Tb927.7.2500 (proteasome regulatory ATPase subunit 1) in Trypanosoma brucei

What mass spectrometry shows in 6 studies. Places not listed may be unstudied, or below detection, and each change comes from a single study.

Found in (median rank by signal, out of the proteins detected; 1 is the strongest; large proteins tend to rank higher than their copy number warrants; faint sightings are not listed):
• cultured cells	rank 680 of 3700 (4 studies, 580 to 940)
• bloodstream form	rank 1100 of 3900 (1 study)

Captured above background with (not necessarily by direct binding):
• anti-HA pull-downs from cytoplasmic extracts of Trypanosoma brucei procyclic cells | HA-EIF4AI DQAD pull-down vs control beads with parental extract | 3.2-fold (n=3)